Flavobacterium johnsoniae Fjoh_3437 (Aminopeptidase N-like protein peptidase family M1)

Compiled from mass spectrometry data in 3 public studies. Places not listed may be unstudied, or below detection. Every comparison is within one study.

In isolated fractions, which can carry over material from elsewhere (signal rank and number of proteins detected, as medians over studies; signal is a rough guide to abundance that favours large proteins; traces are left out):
  cultured cells, outer membrane | rank 64 of 1800 (1 study)
  cultured cells, soluble fraction | rank 270 of 2400 (1 study)
  cultured cells, culture medium | rank 310 of 1200 (1 study)
  cultured cells, membranes | rank 360 of 1700 (2 studies, 330 to 400)